# LPS-induced proteome changes in PMA-differentiated human THP-1 macrophages

THP-1 monocytic cells were differentiated into macrophage-like cells with PMA and carried an empty CRISPRi control vector. They were then treated with 100 ng/ml Salmonella Typhimurium LPS for 8 hours or left untreated. LPS activates Toll-like receptor 4, which drives NF-κB-dependent inflammatory genes and, through the TRIF pathway, type I interferon production.

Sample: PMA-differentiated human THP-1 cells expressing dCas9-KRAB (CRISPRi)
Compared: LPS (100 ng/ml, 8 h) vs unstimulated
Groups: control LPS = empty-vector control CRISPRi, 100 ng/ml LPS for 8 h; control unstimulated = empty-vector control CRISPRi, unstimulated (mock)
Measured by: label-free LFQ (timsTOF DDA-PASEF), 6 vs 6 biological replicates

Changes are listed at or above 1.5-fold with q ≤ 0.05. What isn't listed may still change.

Of 3800 proteins compared, 68 were higher and 10 lower in “control LPS” than in “control unstimulated”.

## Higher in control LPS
{"Gene name": "PTGS2", "Protein": "Prostaglandin G/H synthase 2", "Fold": "64x", "Consistent replicates": "4/4"}
{"Gene name": "IFIT3", "Protein": "Interferon-induced protein with tetratricopeptide repeats 3", "Fold": "32x", "Consistent replicates": "6/6"}
{"Gene name": "TRAF1", "Protein": "TNF receptor-associated factor 1", "Fold": "22x", "Consistent replicates": "6/6"}
{"Gene name": "IFIT2", "Protein": "Interferon-induced protein with tetratricopeptide repeats 2", "Fold": "18x", "Consistent replicates": "6/6"}
{"Gene name": "TNFAIP2", "Protein": "Tumor necrosis factor alpha-induced protein 2", "Fold": "14x", "Consistent replicates": "6/6"}
{"Gene name": "IFIT1", "Protein": "Antiviral innate immune response effector IFIT1", "Fold": "12x", "Consistent replicates": "6/6"}
{"Gene name": "IFIH1", "Protein": "Interferon-induced helicase C domain-containing protein 1", "Fold": "11x", "Consistent replicates": "6/6"}
{"Gene name": "SERPINE2", "Protein": "Glia-derived nexin", "Fold": "10x", "Consistent replicates": "6/6"}
{"Gene name": "CXCL8", "Protein": "Interleukin-8", "Fold": "9.9x", "Consistent replicates": "6/6"}
{"Gene name": "PARP14", "Protein": "Protein mono-ADP-ribosyltransferase PARP14", "Fold": "9.8x", "Consistent replicates": "6/6"}
{"Gene name": "MX1", "Protein": "Interferon-induced GTP-binding protein Mx1", "Fold": "9.5x", "Consistent replicates": "6/6"}
{"Gene name": "IDO1", "Protein": "Indoleamine 2,3-dioxygenase 1", "Fold": "8.7x", "Consistent replicates": "4/4"}
{"Gene name": "ISG15", "Protein": "Ubiquitin-like protein ISG15", "Fold": "6.1x", "Consistent replicates": "6/6"}
{"Gene name": "OAS1", "Protein": "2'-5'-oligoadenylate synthase 1", "Fold": "5x", "Consistent replicates": "6/6"}
{"Gene name": "RIGI", "Protein": "Antiviral innate immune response receptor RIG-I", "Fold": "4.9x", "Consistent replicates": "6/6"}
{"Gene name": "IL1B", "Protein": "Interleukin-1 beta", "Fold": "4.3x", "Consistent replicates": "6/6"}
{"Gene name": "SOD2", "Protein": "Superoxide dismutase [Mn], mitochondrial", "Fold": "4.1x", "Consistent replicates": "6/6"}
{"Gene name": "MARCKS", "Protein": "Myristoylated alanine-rich C-kinase substrate", "Fold": "3.9x", "Consistent replicates": "6/6"}
{"Gene name": "GBP1", "Protein": "Guanylate-binding protein 1", "Fold": "3.6x", "Consistent replicates": "3/3"}
{"Gene name": "CD70", "Protein": "CD70 antigen", "Fold": "3.3x", "Consistent replicates": "6/6"}
{"Gene name": "DTX3L", "Protein": "E3 ubiquitin-protein ligase DTX3L", "Fold": "3.2x", "Consistent replicates": "6/6"}
{"Gene name": "PALM2AKAP2", "Protein": "PALM2-AKAP2 fusion protein", "Fold": "3.1x", "Consistent replicates": "5/5"}
{"Gene name": "PARP9", "Protein": "Protein mono-ADP-ribosyltransferase PARP9", "Fold": "3.1x", "Consistent replicates": "6/6"}
{"Gene name": "UBE2L6", "Protein": "Ubiquitin/ISG15-conjugating enzyme E2 L6", "Fold": "2.9x", "Consistent replicates": "4/4"}
{"Gene name": "MX2", "Protein": "Interferon-induced GTP-binding protein Mx2", "Fold": "2.8x", "Consistent replicates": "6/6"}
{"Gene name": "ZNFX1", "Protein": "NFX1-type zinc finger-containing protein 1", "Fold": "2.8x", "Consistent replicates": "6/6"}
{"Gene name": "PLSCR1", "Protein": "Phospholipid scramblase 1", "Fold": "2.8x", "Consistent replicates": "6/6"}
{"Gene name": "SRC", "Protein": "Proto-oncogene tyrosine-protein kinase Src", "Fold": "2.7x", "Consistent replicates": "6/6"}
{"Gene name": "NRP2", "Protein": "Neuropilin-2", "Fold": "2.6x", "Consistent replicates": "6/6"}
{"Gene name": "NUB1", "Protein": "NEDD8 ultimate buster 1", "Fold": "2.5x", "Consistent replicates": "4/4"}
{"Gene name": "STAT2", "Protein": "Signal transducer and activator of transcription 2", "Fold": "2.3x", "Consistent replicates": "6/6"}
{"Gene name": "NCOA7", "Protein": "Nuclear receptor coactivator 7", "Fold": "2.3x", "Consistent replicates": "5/5"}
{"Gene name": "TNFAIP3", "Protein": "Tumor necrosis factor alpha-induced protein 3", "Fold": "2.3x", "Consistent replicates": "4/4"}
{"Gene name": "CMPK2", "Protein": "UMP-CMP kinase 2, mitochondrial", "Fold": "2.3x", "Consistent replicates": "6/6"}
{"Gene name": "C5AR1", "Protein": "C5a anaphylatoxin chemotactic receptor 1", "Fold": "2.3x", "Consistent replicates": "5/5"}
{"Gene name": "P3H2", "Protein": "Prolyl 3-hydroxylase 2", "Fold": "2.2x", "Consistent replicates": "6/6"}
{"Gene name": "ICAM1", "Protein": "Intercellular adhesion molecule 1", "Fold": "2.2x", "Consistent replicates": "6/6"}
{"Gene name": "TOR1B", "Protein": "Torsin-1B", "Fold": "2.1x", "Consistent replicates": "3/3"}
{"Gene name": "REL", "Protein": "Proto-oncogene c-Rel", "Fold": "2.1x", "Consistent replicates": "3/3"}
{"Gene name": "CD44", "Protein": "CD44 antigen", "Fold": "2.1x", "Consistent replicates": "6/6"}
{"Gene name": "SAMD9", "Protein": "Sterile alpha motif domain-containing protein 9", "Fold": "2.1x", "Consistent replicates": "6/6"}
{"Gene name": "B2M", "Protein": "Beta-2-microglobulin", "Fold": "2.1x", "Consistent replicates": "6/6"}
{"Gene name": "CD40", "Protein": "Tumor necrosis factor receptor superfamily member 5", "Fold": "2.1x", "Consistent replicates": "6/6"}
{"Gene name": "PML", "Protein": "Protein PML", "Fold": "2x", "Consistent replicates": "6/6"}
{"Gene name": "APOL2", "Protein": "Apolipoprotein L2", "Fold": "2x", "Consistent replicates": "6/6"}
{"Gene name": "SP100", "Protein": "Nuclear autoantigen Sp-100", "Fold": "1.9x", "Consistent replicates": "6/6"}
{"Gene name": "SLC39A14", "Protein": "Metal cation symporter ZIP14", "Fold": "1.9x", "Consistent replicates": "6/6"}
{"Gene name": "ZC3HAV1", "Protein": "Zinc finger CCCH-type antiviral protein 1", "Fold": "1.9x", "Consistent replicates": "6/6"}
{"Gene name": "STAT5A", "Protein": "Signal transducer and activator of transcription 5A", "Fold": "1.9x", "Consistent replicates": "5/5"}
{"Gene name": "ATF3", "Protein": "Cyclic AMP-dependent transcription factor ATF-3", "Fold": "1.9x", "Consistent replicates": "6/6"}
{"Gene name": "OAS3", "Protein": "2'-5'-oligoadenylate synthase 3", "Fold": "1.9x", "Consistent replicates": "6/6"}
{"Gene name": "JUNB", "Protein": "Transcription factor JunB", "Fold": "1.8x", "Consistent replicates": "6/6"}
{"Gene name": "NMI", "Protein": "N-myc-interactor", "Fold": "1.8x", "Consistent replicates": "6/6"}
{"Gene name": "IFI16", "Protein": "Gamma-interferon-inducible protein 16", "Fold": "1.7x", "Consistent replicates": "6/6"}
{"Gene name": "PARP12", "Protein": "Protein mono-ADP-ribosyltransferase PARP12", "Fold": "1.7x", "Consistent replicates": "6/6"}
{"Gene name": "LYN", "Protein": "Tyrosine-protein kinase Lyn", "Fold": "1.7x", "Consistent replicates": "6/6"}
{"Gene name": "RNF213", "Protein": "E3 ubiquitin-protein ligase RNF213", "Fold": "1.7x", "Consistent replicates": "6/6"}
{"Gene name": "NFKB2", "Protein": "Nuclear factor NF-kappa-B p100 subunit", "Fold": "1.7x", "Consistent replicates": "6/6"}
{"Gene name": "LCP2", "Protein": "Lymphocyte cytosolic protein 2", "Fold": "1.7x", "Consistent replicates": "6/6"}
{"Gene name": "IL4I1", "Protein": "L-amino-acid oxidase", "Fold": "1.6x", "Consistent replicates": "6/6"}
{"Gene name": "ACSL1", "Protein": "Long-chain-fatty-acid--CoA ligase 1", "Fold": "1.6x", "Consistent replicates": "6/6"}
{"Gene name": "PNPT1", "Protein": "Polyribonucleotide nucleotidyltransferase 1, mitochondrial", "Fold": "1.6x", "Consistent replicates": "6/6"}
{"Gene name": "EIF2AK2", "Protein": "Interferon-induced, double-stranded RNA-activated protein kinase", "Fold": "1.6x", "Consistent replicates": "6/6"}
{"Gene name": "STAT1", "Protein": "Signal transducer and activator of transcription 1-alpha/beta", "Fold": "1.6x", "Consistent replicates": "6/6"}
{"Gene name": "MAFF", "Protein": "Transcription factor MafF", "Fold": "1.6x", "Consistent replicates": "6/6"}
{"Gene name": "FTH1", "Protein": "Ferritin heavy chain", "Fold": "1.6x", "Consistent replicates": "6/6"}
{"Gene name": "NAMPT", "Protein": "Nicotinamide phosphoribosyltransferase", "Fold": "1.5x", "Consistent replicates": "6/6"}
{"Gene name": "EHD1", "Protein": "EH domain-containing protein 1", "Fold": "1.5x", "Consistent replicates": "6/6"}

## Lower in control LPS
{"Gene": "LPL", "Protein": "Lipoprotein lipase", "Fold": "2.8x", "Consistent replicates": "6/6"}
{"Gene": "SELENON", "Protein": "Selenoprotein N", "Fold": "2x", "Consistent replicates": "5/5"}
{"Gene": "CSF1R", "Protein": "Macrophage colony-stimulating factor 1 receptor", "Fold": "1.9x", "Consistent replicates": "4/4"}
{"Gene": "ENG", "Protein": "Endoglin", "Fold": "1.7x", "Consistent replicates": "6/6"}
{"Gene": "HMGCR", "Protein": "3-hydroxy-3-methylglutaryl-coenzyme A reductase", "Fold": "1.7x", "Consistent replicates": "3/3"}
{"Gene": "ACO1", "Protein": "Cytoplasmic aconitate hydratase", "Fold": "1.6x", "Consistent replicates": "6/6"}
{"Gene": "UHRF1", "Protein": "E3 ubiquitin-protein ligase UHRF1", "Fold": "1.6x", "Consistent replicates": "6/6"}
{"Gene": "CRK", "Protein": "Adapter molecule crk", "Fold": "1.6x", "Consistent replicates": "4/4"}
{"Gene": "METAP2", "Protein": "Methionine aminopeptidase 2", "Fold": "1.6x", "Consistent replicates": "6/6"}
{"Gene": "TOMM22", "Protein": "Mitochondrial import receptor subunit TOM22 homolog", "Fold": "1.5x", "Consistent replicates": "6/6"}

Proteins that rise with LPS include classic NF-κB targets (PTGS2, TRAF1, IL1B, CXCL8, TNFAIP2, SOD2, ICAM1). They also include many interferon-stimulated proteins (IFIT1–3, MX1, ISG15, OAS1, RIG-I, IFIH1, GBP1), consistent with secondary type I interferon signalling. Lipoprotein lipase and the M-CSF receptor CSF1R decrease.